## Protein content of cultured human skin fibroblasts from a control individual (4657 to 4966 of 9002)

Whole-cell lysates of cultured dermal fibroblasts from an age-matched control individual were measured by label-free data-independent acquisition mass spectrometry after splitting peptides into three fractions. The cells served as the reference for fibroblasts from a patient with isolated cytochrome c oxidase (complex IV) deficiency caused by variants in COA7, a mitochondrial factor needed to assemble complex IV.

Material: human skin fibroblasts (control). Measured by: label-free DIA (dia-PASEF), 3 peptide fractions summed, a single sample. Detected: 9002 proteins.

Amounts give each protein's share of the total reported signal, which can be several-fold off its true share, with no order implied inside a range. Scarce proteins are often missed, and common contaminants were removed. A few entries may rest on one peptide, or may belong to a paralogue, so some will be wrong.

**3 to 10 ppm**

| gene name | protein name |
| --- | --- |
| ABHD10 | Palmitoyl-protein thioesterase ABHD10, mitochondrial |
| ABHD11 | sn-1-specific diacylglycerol lipase ABHD11 |
| ACOT9 | Acyl-coenzyme A thioesterase 9, mitochondrial |
| ACTMAP | Actin maturation protease |
| ADGRL2 | Adhesion G protein-coupled receptor L2 |
| AEBP1 | Adipocyte enhancer-binding protein 1 |
| AFG2A | ATPase family gene 2 protein homolog A |
| AGK | Acylglycerol kinase, mitochondrial |
| ALPK2 | Alpha-protein kinase 2 |
| ANAPC16 | Anaphase-promoting complex subunit 16 |
| ANKRD50 | Ankyrin repeat domain-containing protein 50 |
| ANLN | Anillin |
| APBB1 | Amyloid beta precursor protein binding family B member 1 |
| APBB2 | Amyloid beta precursor protein binding family B member 2 |
| APIP | Methylthioribulose-1-phosphate dehydratase |
| ARG1 | Arginase-1 |
| ARIH2 | E3 ubiquitin-protein ligase ARIH2 |
| ARMC9 | LisH domain-containing protein ARMC9 |
| ATF1 | Cyclic AMP-dependent transcription factor ATF-1 |
| ATF6 | Cyclic AMP-dependent transcription factor ATF-6 alpha |
| ATP6AP2 | Renin receptor |
| ATXN1L | Ataxin-1-like |
| AURKAIP1 | Small ribosomal subunit protein mS38 |
| BABAM2 | BRISC and BRCA1-A complex member 2 |
| BAZ1B | Tyrosine-protein kinase BAZ1B |
| BCCIP | BRCA2 and CDKN1A-interacting protein |
| BCL7C | B-cell CLL/lymphoma 7 protein family member C |
| BLTP3A | Bridge-like lipid transfer protein family member 3A |
| BLTP3B | Bridge-like lipid transfer protein family member 3B |
| BNIP3L | BCL2/adenovirus E1B 19 kDa protein-interacting protein 3-like |
| BOD1L1 | Biorientation of chromosomes in cell division 1 like 1 |
| BPTF | Bromodomain PHD finger transcription factor |
| BRD9 | Bromodomain-containing protein 9 |
| C11orf96 | Uncharacterized protein C11orf96 |
| C1QBP | Complement component 1 Q subcomponent-binding protein, mitochondrial |
| C2orf49 | Ashwin |
| C7orf25 | UPF0415 protein C7orf25 |
| CA5B | Carbonic anhydrase 5B, mitochondrial |
| CACNB3 | Voltage-dependent L-type calcium channel subunit beta-3 |
| CALCOCO2 | Calcium-binding and coiled-coil domain-containing protein 2 |
| CARMIL2 | Capping protein, Arp2/3 and myosin-I linker protein 2 |
| CASK | Peripheral plasma membrane protein CASK |
| CASP9 | Caspase-9 |
| CCDC137 | Coiled-coil domain-containing protein 137 |
| CCDC88A | Girdin |
| CCDC91 | Coiled-coil domain-containing protein 91 |
| CD14 | Monocyte differentiation antigen CD14 |
| CD99L2 | CD99 antigen-like protein 2 |
| CDK13 | Cyclin-dependent kinase 13 |
| CDK7 | Cyclin-dependent kinase 7 |
| CEP68 | Centrosomal protein 68 |
| CERT1 | Ceramide transfer protein |
| CES2 | Cocaine esterase |
| CFAP298 | Cilia- and flagella-associated protein 298 |
| CHCHD10 | Coiled-coil-helix-coiled-coil-helix domain-containing protein 10, mitochondrial |
| CHDH | Choline dehydrogenase, mitochondrial |
| CHML | Rab proteins geranylgeranyltransferase component A 2 |
| CHORDC1 | Cysteine and histidine-rich domain-containing protein 1 |
| CISD2 | CDGSH iron-sulfur domain-containing protein 2 |
| CIZ1 | Cip1-interacting zinc finger protein |
| CKS2 | Cyclin-dependent kinases regulatory subunit 2 |
| CLGN | Calmegin |
| CLPB | Mitochondrial disaggregase |
| COG3 | Conserved oligomeric Golgi complex subunit 3 |
| COG7 | Conserved oligomeric Golgi complex subunit 7 |
| COMMD7 | COMM domain-containing protein 7 |
| COPS2 | COP9 signalosome complex subunit 2 |
| CPSF3 | Cleavage and polyadenylation specificity factor subunit 3 |
| CPT2 | Carnitine O-palmitoyltransferase 2, mitochondrial |
| CRIPT | Cysteine-rich PDZ-binding protein |
| CRYL1 | Lambda-crystallin homolog |
| CTNNAL1 | Alpha-catulin |
| CTSG | Cathepsin G |
| CYB5B | Cytochrome b5 type B |
| DAB2IP | Disabled homolog 2-interacting protein |
| DHPS | Deoxyhypusine synthase |
| DIP2B | Disco-interacting protein 2 homolog B |
| DMAP1 | DNA methyltransferase 1-associated protein 1 |
| DMWD | Dystrophia myotonica WD repeat-containing protein |
| DNAJB14 | DnaJ homolog subfamily B member 14 |
| DNTTIP2 | Deoxynucleotidyltransferase terminal-interacting protein 2 |
| DPM3 | Dolichol-phosphate mannosyltransferase subunit 3 |
| DPP4 | Dipeptidyl peptidase 4 |
| EBP | 3-beta-hydroxysteroid-Delta(8),Delta(7)-isomerase |
| ECHDC3 | Enoyl-CoA hydratase domain-containing protein 3, mitochondrial |
| EED | Polycomb protein EED |
| EFL1 | Elongation factor-like GTPase 1 |
| EHMT2 | Histone-lysine N-methyltransferase EHMT2 |
| EIF2AK3 | Eukaryotic translation initiation factor 2-alpha kinase 3 |
| EIF4EBP2 | Eukaryotic translation initiation factor 4E-binding protein 2 |
| ELOA | Elongin-A |
| EMC3 | ER membrane protein complex subunit 3 |
| EMC9 | ER membrane protein complex subunit 9 |
| EML3 | Echinoderm microtubule-associated protein-like 3 |
| EPHB2 | Ephrin type-B receptor 2 |
| ERAP2 | Endoplasmic reticulum aminopeptidase 2 |
| ERCC1 | DNA excision repair protein ERCC-1 |
| ERF | ETS domain-containing transcription factor ERF |
| ERGIC1 | Endoplasmic reticulum-Golgi intermediate compartment protein 1 |
| EXOSC10 | Exosome complex component 10 |
| F8A1 | 40-kDa huntingtin-associated protein |
| FADD | FAS-associated death domain protein |
| FAM171A1 | Protein FAM171A1 |
| FBXL15 | F-box/LRR-repeat protein 15 |
| FBXO2 | F-box only protein 2 |
| FBXO28 | F-box only protein 28 |
| FBXO3 | F-box only protein 3 |
| FCF1 | rRNA-processing protein FCF1 homolog |
| FGD1 | FYVE, RhoGEF and PH domain-containing protein 1 |
| FGF1 | Fibroblast growth factor 1 |
| FKRP | Ribitol 5-phosphate transferase FKRP |
| FNBP1 | Formin-binding protein 1 |
| GABPB1 | GA-binding protein subunit beta-1 |
| GALNT10 | Polypeptide N-acetylgalactosaminyltransferase 10 |
| GALNT11 | Polypeptide N-acetylgalactosaminyltransferase 11 |
| GBP2 | Guanylate-binding protein 2 |
| GCFC2 | Intron Large complex component GCFC2 |
| GDE1 | Glycerophosphodiester phosphodiesterase 1 |
| GEMIN6 | Gem-associated protein 6 |
| GLA | Alpha-galactosidase A |
| GLIPR1 | Glioma pathogenesis-related protein 1 |
| GLT8D1 | Glycosyltransferase 8 domain-containing protein 1 |
| GOLM2 | Protein GOLM2 |
| GOSR2 | Golgi SNAP receptor complex member 2 |
| GPR176 | G-protein coupled receptor 176 |
| GSDME | Gasdermin-E |
| HEATR6 | HEAT repeat-containing protein 6 |
| HEG1 | Protein HEG homolog 1 |
| HERC1 | Probable E3 ubiquitin-protein ligase HERC1 |
| HES1 | Transcription factor HES-1 |
| HEXA | Beta-hexosaminidase subunit alpha |
| HIVEP2 | Transcription factor HIVEP2 |
| HNMT | Histamine N-methyltransferase |
| HSPB3 | Heat shock protein beta-3 |
| ICAM1 | Intercellular adhesion molecule 1 |
| IFFO1 | Non-homologous end joining factor IFFO1 |
| IFT22 | Intraflagellar transport protein 22 homolog |
| ILRUN | Protein ILRUN |
| INTS1 | Integrator complex subunit 1 |
| IQSEC1 | IQ motif and SEC7 domain-containing protein 1 |
| ITGA3 | Integrin alpha-3 |
| IVNS1ABP | Influenza virus NS1A-binding protein |
| JAGN1 | Protein jagunal homolog 1 |
| KIAA0930 | Uncharacterized protein KIAA0930 |
| KLF12 | Krueppel-like factor 12 |
| KNSTRN | Small kinetochore-associated protein |
| LBH | Protein LBH |
| LENG1 | Leukocyte receptor cluster member 1 |
| LGALS8 | Galectin-8 |
| LMF1 | Lipase maturation factor 1 |
| LNPEP | Leucyl-cystinyl aminopeptidase |
| LPCAT4 | Lysophospholipid acyltransferase LPCAT4 |
| LRRC40 | Leucine-rich repeat-containing protein 40 |
| LURAP1 | Leucine rich adaptor protein 1 |
| LYN | Tyrosine-protein kinase Lyn |
| MAPK14 | Mitogen-activated protein kinase 14 |
| MBIP | MAP3K12-binding inhibitory protein 1 |
| MDC1 | Mediator of DNA damage checkpoint protein 1 |
| MED10 | Mediator of RNA polymerase II transcription subunit 10 |
| MED21 | Mediator of RNA polymerase II transcription subunit 21 |
| MEIS1 | Homeobox protein Meis1 |
| METTL14 | N(6)-adenosine-methyltransferase non-catalytic subunit METTL14 |
| MFN2 | Mitofusin-2 |
| MKLN1 | Muskelin |
| MME | Neprilysin |
| MPC1 | Mitochondrial pyruvate carrier 1 |
| MPHOSPH8 | M-phase phosphoprotein 8 |
| MRPL42 | Large ribosomal subunit protein mL42 |
| MRPL50 | Large ribosomal subunit protein mL50 |
| MSH3 | DNA mismatch repair protein Msh3 |
| MTMR10 | Myotubularin-related protein 10 |
| MVD | Diphosphomevalonate decarboxylase |
| MZT2B | Mitotic-spindle organizing protein 2B |
| N4BP1 | NEDD4-binding protein 1 |
| NAA35 | N-alpha-acetyltransferase 35, NatC auxiliary subunit |
| NABP2 | SOSS complex subunit B1 |
| NAGPA | N-acetylglucosamine-1-phosphodiester alpha-N-acetylglucosaminidase |
| NAV3 | Neuron navigator 3 |
| NDFIP1 | NEDD4 family-interacting protein 1 |
| NDUFA11 | NADH dehydrogenase [ubiquinone] 1 alpha subcomplex subunit 11 |
| NEGR1 | Neuronal growth regulator 1 |
| NFX1 | Transcriptional repressor NF-X1 |
| NKIRAS2 | NF-kappa-B inhibitor-interacting Ras-like protein 2 |
| NPC1 | NPC intracellular cholesterol transporter 1 |
| NRBP2 | Nuclear receptor-binding protein 2 |
| NSD3 | Histone-lysine N-methyltransferase NSD3 |
| NSMCE1 | Non-structural maintenance of chromosomes element 1 homolog |
| NUP133 | Nuclear pore complex protein Nup133 |
| NUPR1 | Nuclear protein 1 |
| PBLD | Phenazine biosynthesis-like domain-containing protein |
| PCCA | Propionyl-CoA carboxylase alpha chain, mitochondrial |
| PCDHGA12 | Protocadherin gamma-A12 |
| PDCD2L | Programmed cell death protein 2-like |
| PDPR | Pyruvate dehydrogenase phosphatase regulatory subunit, mitochondrial |
| PEX3 | Peroxisomal biogenesis factor 3 |
| PHKB | Phosphorylase b kinase regulatory subunit beta |
| PHOSPHO1 | Phosphoethanolamine/phosphocholine phosphatase |
| PHRF1 | PHD and RING finger domain-containing protein 1 |
| PI4KA | Phosphatidylinositol 4-kinase alpha |
| PLEKHF2 | Pleckstrin homology domain-containing family F member 2 |
| PLEKHM2 | Pleckstrin homology domain-containing family M member 2 |
| PLXND1 | Plexin-D1 |
| PNKP | Bifunctional polynucleotide phosphatase/kinase |
| POP4 | Ribonuclease P protein subunit p29 |
| PPFIA2 | Liprin-alpha-2 |
| PPP1R10 | Serine/threonine-protein phosphatase 1 regulatory subunit 10 |
| PRKACB | cAMP-dependent protein kinase catalytic subunit beta |
| PSMD14 | 26S proteasome non-ATPase regulatory subunit 14 |
| PTPN2 | Tyrosine-protein phosphatase non-receptor type 2 |
| RAD18 | E3 ubiquitin-protein ligase RAD18 |
| RBM12B | RNA-binding protein 12B |
| RBM19 | Probable RNA-binding protein 19 |
| RBM27 | RNA-binding protein 27 |
| RECQL | ATP-dependent DNA helicase Q1 |
| RFC3 | Replication factor C subunit 3 |
| RGS3 | Regulator of G-protein signaling 3 |
| RIN2 | Ras and Rab interactor 2 |
| RIOK1 | Serine/threonine-protein kinase RIO1 |
| RNF2 | E3 ubiquitin-protein ligase RING2 |
| RNPC3 | RNA-binding region-containing protein 3 |
| RPAP1 | RNA polymerase II-associated protein 1 |
| RPP38 | Ribonuclease P protein subunit p38 |
| RSL1D1 | Ribosomal L1 domain-containing protein 1 |
| RUNX2 | Runt-related transcription factor 2 |
| SAMD4A | Protein Smaug homolog 1 |
| SAMD4B | Protein Smaug homolog 2 |
| SAV1 | Protein salvador homolog 1 |
| SCAF11 | Protein SCAF11 |
| SCAMP4 | Secretory carrier-associated membrane protein 4 |
| SCYL2 | SCY1-like protein 2 |
| SEC22A | Vesicle-trafficking protein SEC22a |
| SENP1 | Sentrin-specific protease 1 |
| SEPTIN8 | Septin-8 |
| SERPINF1 | Pigment epithelium-derived factor |
| SESTD1 | SEC14 domain and spectrin repeat-containing protein 1 |
| SETD3 | Actin-histidine N-methyltransferase |
| SHCBP1 | SHC SH2 domain-binding protein 1 |
| SIN3A | Paired amphipathic helix protein Sin3a |
| SIRT2 | NAD-dependent protein deacetylase sirtuin-2 |
| SLC30A9 | Proton-coupled zinc antiporter SLC30A9, mitochondrial |
| SLC33A1 | Acetyl-coenzyme A transporter 1 |
| SLFN11 | Schlafen family member 11 |
| SLU7 | Pre-mRNA-splicing factor SLU7 |
| SMAGP | Small cell adhesion glycoprotein |
| SMYD2 | N-lysine methyltransferase SMYD2 |
| SNUPN | Snurportin-1 |
| SPATA20 | Spermatogenesis-associated protein 20 |
| SRPX | Sushi repeat-containing protein SRPX |
| STAMBP | STAM-binding protein |
| STC1 | Stanniocalcin-1 |
| STXBP4 | Syntaxin-binding protein 4 |
| SUPT6H | Transcription elongation factor SPT6 |
| SUPT7L | STAGA complex 65 subunit gamma |
| TAF10 | Transcription initiation factor TFIID subunit 10 |
| TAF8 | Transcription initiation factor TFIID subunit 8 |
| TANGO2 | Transport and Golgi organization protein 2 homolog |
| TAOK1 | Serine/threonine-protein kinase TAO1 |
| TBC1D10A | TBC1 domain family member 10A |
| TBC1D2 | TBC1 domain family member 2A |
| TBC1D8B | TBC1 domain family member 8B |
| TBL3 | Transducin beta-like protein 3 |
| TEAD3 | Transcriptional enhancer factor TEF-5 |
| TEX10 | Testis-expressed protein 10 |
| TGFBRAP1 | Transforming growth factor-beta receptor-associated protein 1 |
| THOC5 | THO complex subunit 5 |
| TIMM17A | Mitochondrial import inner membrane translocase subunit Tim17-A |
| TMBIM6 | Transmembrane BAX inhibitor motif containing 6 |
| TMEM126B | Complex I assembly factor TMEM126B, mitochondrial |
| TMEM33 | Transmembrane protein 33 |
| TMEM9 | Proton-transporting V-type ATPase complex assembly regulator TMEM9 |
| TNFAIP8 | Tumor necrosis factor alpha-induced protein 8 |
| TRAF3 | TNF receptor-associated factor 3 |
| TRAPPC12 | Trafficking protein particle complex subunit 12 |
| TRIP13 | Pachytene checkpoint protein 2 homolog |
| TRMT1 | tRNA (guanine(26)-N(2))-dimethyltransferase |
| TRMT10C | tRNA methyltransferase 10 homolog C |
| TRMT13 | tRNA:m(4)X modification enzyme TRM13 homolog |
| TRMT61A | tRNA (adenine(58)-N(1))-methyltransferase catalytic subunit TRMT61A |
| TRNAU1AP | tRNA selenocysteine 1-associated protein 1 |
| TSEN34 | tRNA-splicing endonuclease subunit Sen34 |
| TTC38 | Tetratricopeptide repeat protein 38 |
| TUB | Tubby-like protein |
| TUBGCP6 | Gamma-tubulin complex component 6 |
| TUT1 | Speckle targeted PIP5K1A-regulated poly(A) polymerase |
| UBALD1 | UBA-like domain-containing protein 1 |
| UBE2S | Ubiquitin-conjugating enzyme E2 S |
| UBE4B | Ubiquitin conjugation factor E4 B |
| UBXN8 | UBX domain-containing protein 8 |
| UPF2 | Regulator of nonsense transcripts 2 |
| USP33 | Ubiquitin carboxyl-terminal hydrolase 33 |
| VIRMA | Protein virilizer homolog |
| VPS41 | Vacuolar protein sorting-associated protein 41 homolog |
| VPS50 | Syndetin |
| WAPL | Wings apart-like protein homolog |
| WDR20 | WD repeat-containing protein 20 |
| WDR82 | WD repeat-containing protein 82 |
| WTAP | Pre-mRNA-splicing regulator WTAP |
| WWC3 | Protein WWC3 |
| XAB2 | Pre-mRNA-splicing factor SYF1 |
| XPR1 | Solute carrier family 53 member 1 |
| ZBTB47 | Zinc finger and BTB domain-containing protein 47 |
| ZDHHC8 | Palmitoyltransferase ZDHHC8 |
| ZMYND11 | Zinc finger MYND domain-containing protein 11 |
| ZNF446 | Zinc finger protein 446 |
| ZNF512 | Zinc finger protein 512 |
| ZNF512B | Zinc finger protein 512B |
| ZNF655 | Zinc finger protein 655 |
| ZNF787 | Zinc finger protein 787 |
| ZNF830 | Zinc finger protein 830 |
| ZNFX1 | NFX1-type zinc finger-containing protein 1 |